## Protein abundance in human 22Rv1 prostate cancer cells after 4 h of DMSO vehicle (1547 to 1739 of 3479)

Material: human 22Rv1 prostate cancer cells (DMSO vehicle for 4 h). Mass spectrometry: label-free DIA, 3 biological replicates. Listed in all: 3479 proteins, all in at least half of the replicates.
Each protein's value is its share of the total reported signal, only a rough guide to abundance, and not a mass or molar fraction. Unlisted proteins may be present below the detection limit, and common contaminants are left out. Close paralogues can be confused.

| rank | symbol | accession | protein | share (ppm) |
| --- | --- | --- | --- | --- |
| 1547 | DNAJC8 | O75937 | DnaJ homolog subfamily C member 8 | 100 |
| 1548 | ARID2 | Q68CP9 | AT-rich interactive domain-containing protein 2 | 100 |
| 1549 | AIP | O00170 | AH receptor-interacting protein | 100 |
| 1550 | RPF2 | Q9H7B2 | Ribosome production factor 2 homolog | 100 |
| 1551 | SMU1 | Q2TAY7 | WD40 repeat-containing protein SMU1 | 100 |
| 1552 | GPT2 | Q8TD30 | Alanine aminotransferase 2 | 100 |
| 1553 | ERLIN1/ERLIN2 | O75477 | Erlin-1 | 100 |
| 1554 | PTPN11 | Q06124 | Tyrosine-protein phosphatase non-receptor type 11 | 100 |
| 1555 | OAT | P04181 | Ornithine aminotransferase, mitochondrial | 100 |
| 1556 | MTHFD1L | Q6UB35 | Monofunctional C1-tetrahydrofolate synthase, mitochondrial | 100 |
| 1557 | CHGB | P05060 | Secretogranin-1 | 100 |
| 1558 | EMC6 | Q9BV81 | ER membrane protein complex subunit 6 | 100 |
| 1559 | UBAP2L | Q14157 | Ubiquitin-associated protein 2-like | 100 |
| 1560 | PELP1 | Q8IZL8 | Proline-, glutamic acid- and leucine-rich protein 1 | 100 |
| 1561 | NIF3L1 | Q9GZT8 | NIF3-like protein 1 | 100 |
| 1562 | MRPL43 | Q8N983 | Large ribosomal subunit protein mL43 | 100 |
| 1563 | RIC8A | Q9NPQ8 | Chaperone Ric-8A | 100 |
| 1564 | AGL | P35573 | Glycogen debranching enzyme | 100 |
| 1565 | VPS35 | Q96QK1 | Vacuolar protein sorting-associated protein 35 | 100 |
| 1566 | SEPTIN7 | Q16181 | Septin-7 | 100 |
| 1567 | VAMP3 | Q15836 | Vesicle-associated membrane protein 3 | 100 |
| 1568 | TMCO1 | Q9UM00 | Calcium load-activated calcium channel | 100 |
| 1569 | TXNRD1 | Q16881 | Thioredoxin reductase 1, cytoplasmic | 100 |
| 1570 | EMC2 | Q15006 | ER membrane protein complex subunit 2 | 100 |
| 1571 | UTP18 | Q9Y5J1 | U3 small nucleolar RNA-associated protein 18 homolog | 100 |
| 1572 | TIMM8A | O60220 | Mitochondrial import inner membrane translocase subunit Tim8 A | 100 |
| 1573 | NAPRT | Q6XQN6 | Nicotinate phosphoribosyltransferase | 100 |
| 1574 | MTDH | Q86UE4 | Protein LYRIC | 100 |
| 1575 | USP7 | Q93009 | Ubiquitin carboxyl-terminal hydrolase 7 | 100 |
| 1576 | TRPM4 | Q8TD43 | Transient receptor potential cation channel subfamily M member 4 | 100 |
| 1577 | APOE | P02649 | Apolipoprotein E | 100 |
| 1578 | ABHD16A | O95870 | Phosphatidylserine lipase ABHD16A | 100 |
| 1579 | SEPHS1 | P49903 | Selenide, water dikinase 1 | 100 |
| 1580 | PHF10 | Q8WUB8 | PHD finger protein 10 | 100 |
| 1581 | PKP2 | Q99959 | Plakophilin-2 | 100 |
| 1582 | KCMF1 | Q9P0J7 | E3 ubiquitin-protein ligase KCMF1 | 100 |
| 1583 | ZC3H14 | Q6PJT7 | Zinc finger CCCH domain-containing protein 14 | 100 |
| 1584 | RFC5 | P40937 | Replication factor C subunit 5 | 100 |
| 1585 | LPP | Q93052 | Lipoma-preferred partner | 100 |
| 1586 | MTX1 | Q13505 | Metaxin-1 | 100 |
| 1587 | PPIH | O43447 | Peptidyl-prolyl cis-trans isomerase H | 100 |
| 1588 | XPNPEP1 | Q9NQW7 | Xaa-Pro aminopeptidase 1 | 100 |
| 1589 | FLII | Q13045 | Protein flightless-1 homolog | 100 |
| 1590 | DDX50 | Q9BQ39 | ATP-dependent RNA helicase DDX50 | 100 |
| 1591 | MRPL53 | Q96EL3 | Large ribosomal subunit protein mL53 | 100 |
| 1592 | CHMP4C | Q96CF2 | Charged multivesicular body protein 4c | 100 |
| 1593 | PATL1 | Q86TB9 | Protein PAT1 homolog 1 | 100 |
| 1594 | COX20 | Q5RI15 | Cytochrome c oxidase assembly protein COX20, mitochondrial | 100 |
| 1595 | MVP | Q14764 | Major vault protein | 100 |
| 1596 | NCBP1 | Q09161 | Nuclear cap-binding protein subunit 1 | 100 |
| 1597 | PDLIM5 | Q96HC4 | PDZ and LIM domain protein 5 | 100 |
| 1598 | UHRF1 | Q96T88 | E3 ubiquitin-protein ligase UHRF1 | 99 |
| 1599 | ABHD10 | Q9NUJ1 | Palmitoyl-protein thioesterase ABHD10, mitochondrial | 99 |
| 1600 | CDKN2AIPNL | Q96HQ2 | CDKN2AIP N-terminal-like protein | 99 |
| 1601 | MRPS5 | P82675 | Small ribosomal subunit protein uS5m | 99 |
| 1602 | CUX1 | P39880 | Homeobox protein cut-like 1 | 99 |
| 1603 | ACOT7 | O00154 | Cytosolic acyl coenzyme A thioester hydrolase | 99 |
| 1604 | RAP1GAP | P47736 | Rap1 GTPase-activating protein 1 | 99 |
| 1605 | SELENBP1 | Q13228 | Methanethiol oxidase | 99 |
| 1606 | MRPL12 | P52815 | Large ribosomal subunit protein bL12m | 99 |
| 1607 | PPP1R2/PPP1R2B | P41236 | Protein phosphatase inhibitor 2 | 99 |
| 1608 | CST3 | P01034 | Cystatin-C | 99 |
| 1609 | P4HTM | Q9NXG6 | Transmembrane prolyl 4-hydroxylase | 99 |
| 1610 | TSPYL1 | Q9H0U9 | Testis-specific Y-encoded-like protein 1 | 99 |
| 1611 | STRN | O43815 | Striatin | 99 |
| 1612 | DYNC1LI1 | Q9Y6G9 | Cytoplasmic dynein 1 light intermediate chain 1 | 99 |
| 1613 | GORASP1 | Q9BQQ3 | Golgi reassembly-stacking protein 1 | 98 |
| 1614 | RUFY1 | Q96T51 | RUN and FYVE domain-containing protein 1 | 98 |
| 1615 | MARS2 | Q96GW9 | Methionine--tRNA ligase, mitochondrial | 98 |
| 1616 | CLTB | P09497 | Clathrin light chain B | 98 |
| 1617 | NFIB | O00712 | Nuclear factor 1 B-type | 98 |
| 1618 | CHAMP1 | Q96JM3 | Chromosome alignment-maintaining phosphoprotein 1 | 98 |
| 1619 | SNX12 | Q9UMY4 | Sorting nexin-12 | 98 |
| 1620 | CCDC86 | Q9H6F5 | Coiled-coil domain-containing protein 86 | 98 |
| 1621 | UBR7 | Q8N806 | Putative E3 ubiquitin-protein ligase UBR7 | 98 |
| 1622 | NDUFV2 | P19404 | NADH dehydrogenase [ubiquinone] flavoprotein 2, mitochondrial | 98 |
| 1623 | PRKAR1A | P10644 | cAMP-dependent protein kinase type I-alpha regulatory subunit | 98 |
| 1624 | PTBP3 | O95758 | Polypyrimidine tract-binding protein 3 | 98 |
| 1625 | DUS3L | Q96G46 | tRNA-dihydrouridine(47) synthase [NAD(P)(+)]-like | 98 |
| 1626 | PYCR1 | P32322 | Pyrroline-5-carboxylate reductase 1, mitochondrial | 97 |
| 1627 | AURKB | Q96GD4 | Aurora kinase B | 97 |
| 1628 | SLC25A10 | Q9UBX3 | Mitochondrial dicarboxylate carrier | 97 |
| 1629 | SHTN1 | A0MZ66 | Shootin-1 | 97 |
| 1630 | HMBS | P08397 | Porphobilinogen deaminase | 97 |
| 1631 | WDR46 | O15213 | WD repeat-containing protein 46 | 97 |
| 1632 | UTP14A | Q9BVJ6 | U3 small nucleolar RNA-associated protein 14 homolog A | 97 |
| 1633 | ME2 | P23368 | NAD-dependent malic enzyme, mitochondrial | 97 |
| 1634 | SLC2A1 | P11166 | Solute carrier family 2, facilitated glucose transporter member 1 | 97 |
| 1635 | FKBP3 | Q00688 | Peptidyl-prolyl cis-trans isomerase FKBP3 | 97 |
| 1636 | RPL36AL | Q969Q0 | Ribosomal protein eL42-like | 97 |
| 1637 | SPTLC1 | O15269 | Serine palmitoyltransferase 1 | 97 |
| 1638 | PCCB | P05166 | Propionyl-CoA carboxylase beta chain, mitochondrial | 97 |
| 1639 | POLR1F | Q3B726 | DNA-directed RNA polymerase I subunit RPA43 | 96 |
| 1640 | UCHL5 | Q9Y5K5 | Ubiquitin carboxyl-terminal hydrolase isozyme L5 | 96 |
| 1641 | C8orf82 | Q6P1X6 | UPF0598 protein C8orf82 | 96 |
| 1642 | AACS | Q86V21 | Acetoacetyl-CoA synthetase | 96 |
| 1643 | ATP6V0A1 | Q93050 | V-type proton ATPase 116 kDa subunit a 1 | 96 |
| 1644 | ALDH1L2 | Q3SY69 | Mitochondrial 10-formyltetrahydrofolate dehydrogenase | 96 |
| 1645 | NDUFS7 | O75251 | NADH dehydrogenase [ubiquinone] iron-sulfur protein 7, mitochondrial | 96 |
| 1646 | DYNC1I2 | Q13409 | Cytoplasmic dynein 1 intermediate chain 2 | 96 |
| 1647 | ACTR1B/ACTR1A | P42025 | Beta-centractin | 96 |
| 1648 | SLC30A1 | Q9Y6M5 | Proton-coupled zinc antiporter SLC30A1 | 96 |
| 1649 | POLD2 | P49005 | DNA polymerase delta subunit 2 | 96 |
| 1650 | LNPK | Q9C0E8 | Endoplasmic reticulum junction formation protein lunapark | 96 |
| 1651 | PMM2 | O15305 | Phosphomannomutase 2 | 96 |
| 1652 | ILF2 | Q12905 | Interleukin enhancer-binding factor 2 | 96 |
| 1653 | ANP32A | P39687 | Acidic leucine-rich nuclear phosphoprotein 32 family member A | 96 |
| 1654 | YLPM1 | P49750 | YLP motif-containing protein 1 | 95 |
| 1655 | RACGAP1 | Q9H0H5 | Rac GTPase-activating protein 1 | 95 |
| 1656 | MRPL38 | Q96DV4 | Large ribosomal subunit protein mL38 | 95 |
| 1657 | NUP58 | Q9BVL2 | Nucleoporin p58/p45 | 95 |
| 1658 | CNOT1 | A5YKK6 | CCR4-NOT transcription complex subunit 1 | 95 |
| 1659 | AARSD1 | Q9BTE6 | Alanyl-tRNA editing protein Aarsd1 | 95 |
| 1660 | BCAS2 | O75934 | Pre-mRNA-splicing factor SPF27 | 95 |
| 1661 | GIT1 | Q9Y2X7 | ARF GTPase-activating protein GIT1 | 95 |
| 1662 | AGAP3 | Q96P47 | Arf-GAP with GTPase, ANK repeat and PH domain-containing protein 3 | 95 |
| 1663 | TFB2M | Q9H5Q4 | Dimethyladenosine transferase 2, mitochondrial | 95 |
| 1664 | MRPL46 | Q9H2W6 | Large ribosomal subunit protein mL46 | 94 |
| 1665 | ARHGAP1 | Q07960 | Rho GTPase-activating protein 1 | 94 |
| 1666 | MRPL58 | Q14197 | Large ribosomal subunit protein mL62 | 94 |
| 1667 | PSAP | P07602 | Prosaposin | 94 |
| 1668 | RABL3 | Q5HYI8 | Rab-like protein 3 | 94 |
| 1669 | RNASEH2C | Q8TDP1 | Ribonuclease H2 subunit C | 94 |
| 1670 | RPS6KA3 | P51812 | Ribosomal protein S6 kinase alpha-3 | 94 |
| 1671 | CDK4 | P11802 | Cyclin-dependent kinase 4 | 94 |
| 1672 | PGM3 | O95394 | Phosphoacetylglucosamine mutase | 94 |
| 1673 | DNTTIP2 | Q5QJE6 | Deoxynucleotidyltransferase terminal-interacting protein 2 | 94 |
| 1674 | GAPVD1 | Q14C86 | GTPase-activating protein and VPS9 domain-containing protein 1 | 94 |
| 1675 | MMUT | P22033 | Methylmalonyl-CoA mutase, mitochondrial | 93 |
| 1676 | TKFC | Q3LXA3 | Triokinase/FMN cyclase | 93 |
| 1677 | ARFGAP3 | Q9NP61 | ADP-ribosylation factor GTPase-activating protein 3 | 93 |
| 1678 | CARS2 | Q9HA77 | Probable cysteine--tRNA ligase, mitochondrial | 93 |
| 1679 | CYB5R3 | P00387 | NADH-cytochrome b5 reductase 3 | 93 |
| 1680 | RAB5B | P61020 | Ras-related protein Rab-5B | 93 |
| 1681 | EIF3J | O75822 | Eukaryotic translation initiation factor 3 subunit J | 93 |
| 1682 | UMPS | P11172 | Uridine 5'-monophosphate synthase | 93 |
| 1683 | GOLM2 | Q6P4E1 | Protein GOLM2 | 92 |
| 1684 | NHLRC2 | Q8NBF2 | NHL repeat-containing protein 2 | 92 |
| 1685 | POLD1 | P28340 | DNA polymerase delta catalytic subunit | 92 |
| 1686 | RFC2 | P35250 | Replication factor C subunit 2 | 92 |
| 1687 | MRPS33 | Q9Y291 | Small ribosomal subunit protein mS33 | 92 |
| 1688 | ASAH1 | Q13510 | Acid ceramidase | 92 |
| 1689 | BLVRB | P30043 | Flavin reductase (NADPH) | 92 |
| 1690 | DNAJC19 | Q96DA6 | Mitochondrial import inner membrane translocase subunit TIM14 | 92 |
| 1691 | PON2 | Q15165 | Serum paraoxonase/arylesterase 2 | 92 |
| 1692 | DIDO1 | Q9BTC0 | Death-inducer obliterator 1 | 92 |
| 1693 | MT-ATP8 | P03928 | ATP synthase F(0) complex subunit 8 | 92 |
| 1694 | CYP51A1 | Q16850 | Lanosterol 14-alpha demethylase | 92 |
| 1695 | USP10 | Q14694 | Ubiquitin carboxyl-terminal hydrolase 10 | 92 |
| 1696 | NQO2 | P16083 | Ribosyldihydronicotinamide dehydrogenase [quinone] | 92 |
| 1697 | CUTC | Q9NTM9 | Copper homeostasis protein cutC homolog | 91 |
| 1698 | SLC25A4/SLC25A6 | P12235 | ADP/ATP translocase 1 | 91 |
| 1699 | ABCB8 | Q9NUT2 | Mitochondrial potassium channel ATP-binding subunit | 91 |
| 1700 | RBM28 | Q9NW13 | RNA-binding protein 28 | 91 |
| 1701 | FECH | P22830 | Ferrochelatase, mitochondrial | 91 |
| 1702 | UBR5 | O95071 | E3 ubiquitin-protein ligase UBR5 | 91 |
| 1703 | CLPX | O76031 | ATP-dependent clpX-like chaperone, mitochondrial | 91 |
| 1704 | SNX1 | Q13596 | Sorting nexin-1 | 91 |
| 1705 | LMAN2 | Q12907 | Vesicular integral-membrane protein VIP36 | 91 |
| 1706 | PLCB3 | Q01970 | 1-phosphatidylinositol 4,5-bisphosphate phosphodiesterase beta-3 | 91 |
| 1707 | EIF4E | P06730 | Eukaryotic translation initiation factor 4E | 91 |
| 1708 | UBA3 | Q8TBC4 | NEDD8-activating enzyme E1 catalytic subunit | 91 |
| 1709 | UPF1 | Q92900 | Regulator of nonsense transcripts 1 | 91 |
| 1710 | ALDH1B1 | P30837 | Aldehyde dehydrogenase X, mitochondrial | 91 |
| 1711 | RING1 | Q06587 | E3 ubiquitin-protein ligase RING1 | 91 |
| 1712 | TIMM9 | Q9Y5J7 | Mitochondrial import inner membrane translocase subunit Tim9 | 91 |
| 1713 | PVR | P15151 | Poliovirus receptor | 90 |
| 1714 | RPL27 | P61353 | Large ribosomal subunit protein eL27 | 90 |
| 1715 | MPHOSPH8 | Q99549 | M-phase phosphoprotein 8 | 90 |
| 1716 | FAF1 | Q9UNN5 | FAS-associated factor 1 | 90 |
| 1717 | HDGFL2 | Q7Z4V5 | Hepatoma-derived growth factor-related protein 2 | 90 |
| 1718 | RRS1 | Q15050 | Ribosome biogenesis regulatory protein homolog | 90 |
| 1719 | FDXR | P22570 | NADPH:adrenodoxin oxidoreductase, mitochondrial | 90 |
| 1720 | PPP1CA | P62136 | Serine/threonine-protein phosphatase PP1-alpha catalytic subunit | 90 |
| 1721 | AGPS | O00116 | Alkyldihydroxyacetonephosphate synthase, peroxisomal | 90 |
| 1722 | NTPCR | Q9BSD7 | Cancer-related nucleoside-triphosphatase | 90 |
| 1723 | DNAJC11 | Q9NVH1 | DnaJ homolog subfamily C member 11 | 89 |
| 1724 | MBNL1 | Q9NR56 | Muscleblind-like protein 1 | 89 |
| 1725 | TCERG1 | O14776 | Transcription elongation regulator 1 | 89 |
| 1726 | DDX51 | Q8N8A6 | ATP-dependent RNA helicase DDX51 | 89 |
| 1727 | CCS | O14618 | Copper chaperone for superoxide dismutase | 89 |
| 1728 | MAD1L1 | Q9Y6D9 | Mitotic spindle assembly checkpoint protein MAD1 | 89 |
| 1729 | PTGR3 | Q8N4Q0 | Prostaglandin reductase 3 | 89 |
| 1730 | SBNO1 | A3KN83 | Protein strawberry notch homolog 1 | 89 |
| 1731 | GTF2F2 | P13984 | General transcription factor IIF subunit 2 | 89 |
| 1732 | WDR74 | Q6RFH5 | WD repeat-containing protein 74 | 89 |
| 1733 | SCAMP4 | Q969E2 | Secretory carrier-associated membrane protein 4 | 89 |
| 1734 | MRPL1 | Q9BYD6 | Large ribosomal subunit protein uL1m | 89 |
| 1735 | PTGES2 | Q9H7Z7 | Prostaglandin E synthase 2 | 89 |
| 1736 | NDC1 | Q9BTX1 | Nucleoporin NDC1 | 88 |
| 1737 | ZMYM4 | Q5VZL5 | Zinc finger MYM-type protein 4 | 88 |
| 1738 | PCM1 | Q15154 | Pericentriolar material 1 protein | 88 |
| 1739 | GALNT2 | Q10471 | Polypeptide N-acetylgalactosaminyltransferase 2 | 88 |